== Vitis vinifera VIT_17s0000g03310, Stromal 70 kDa heat shock-related protein, chloroplastic ==

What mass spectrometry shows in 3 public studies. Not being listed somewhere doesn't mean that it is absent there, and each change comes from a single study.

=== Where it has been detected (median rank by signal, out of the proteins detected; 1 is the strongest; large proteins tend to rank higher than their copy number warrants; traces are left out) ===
  leaf (Vitis vinifera with Grapevine red blotch virus)	no. 15 of 3000 (1 study)
  leaf	no. 15 of 2900 (1 study)
  young leaf (Vitis vinifera with Grapevine red blotch virus)	no. 46 of 2400 (1 study)
  young leaf	no. 47 of 2400 (1 study)
  leaf petiole (Vitis vinifera with Grapevine red blotch virus)	no. 76 of 4000 (1 study)
  leaf petiole	no. 93 of 3900 (1 study)
  berry mesocarp	no. 74 of 1400 (1 study)
  berry skin	no. 170 of 1000 (1 study)
  berry skin (Vitis vinifera with Vitis berlandieri with Vitis riparia)	no. 180 of 1000 (1 study)
  berry skin (Vitis vinifera with Vitis labrusca)	no. 240 of 820 (1 study)

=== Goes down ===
  berry mesocarp of Niagara Rosada grapevine; veraison vs pre-veraison: 3.4-fold (n=3)
  berry mesocarp of Niagara Rosada grapevine; post-veraison vs pre-veraison: 3.8-fold (n=3)